Title: Calcium regulated heat stable protein 1, 24kDa (CARHSP1) in Bos taurus [Q2NKU4]

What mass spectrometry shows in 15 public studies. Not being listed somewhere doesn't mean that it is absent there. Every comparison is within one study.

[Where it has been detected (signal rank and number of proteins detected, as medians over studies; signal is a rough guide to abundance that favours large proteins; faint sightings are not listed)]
- testis — no. 560 of 4400 (1 study)
- 4-6 cell embryo — no. 720 of 1600 (1 study)
- endometrial epithelial cells — no. 750 of 1700 (1 study)
- kidney — no. 1300 of 5200 (1 study)
- milk somatic cells — no. 720 of 1500 (1 study)
- blastocyst — no. 840 of 2000 (1 study)
- embryo — no. 790 of 1700 (1 study)
- sperm — no. 840 of 1700 (3 studies, 690 to 940)
- 8-12 cell embryo — no. 940 of 1600 (1 study)
- corpus luteum — no. 1100 of 1700 (1 study)
- anterior pituitary — no. 1800 of 3800 (1 study)
- rumen epithelium — no. 1800 of 3000 (1 study)
- submandibular gland — no. 1800 of 3100 (1 study)
- arcuate nucleus — no. 2800 of 4300 (1 study)

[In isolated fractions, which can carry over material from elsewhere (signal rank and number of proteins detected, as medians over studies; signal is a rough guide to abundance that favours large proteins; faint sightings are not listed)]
- lens cortex, soluble fraction — no. 61 of 710 (1 study)
- lens cortex, insoluble fraction — no. 240 of 1200 (1 study)

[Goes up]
- corpus luteum of German Fleckvieh dairy cows | estrous cycle day 8-12 vs day 5-7 | 1.6× (n=8)

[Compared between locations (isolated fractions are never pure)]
- soluble fraction of lens cortex fiber cells from bovine lenses | outer cortex region 1 vs outer cortex region 2 | 1.9× lower (n=4)